Title: ITGA6 – Integrin subunit alpha 6 in Chlorocebus sabaeus

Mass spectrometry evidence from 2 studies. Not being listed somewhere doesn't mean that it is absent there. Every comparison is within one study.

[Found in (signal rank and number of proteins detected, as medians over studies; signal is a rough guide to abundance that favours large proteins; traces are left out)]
• Vero E6 cells  rank 1800 of 4000 (1 study)
• COS-7 cells  rank 3100 of 7900 (1 study)
• Vero E6 cells (Chlorocebus sabaeus with Severe acute respiratory syndrome coronavirus 2)  rank 2500 of 4300 (1 study)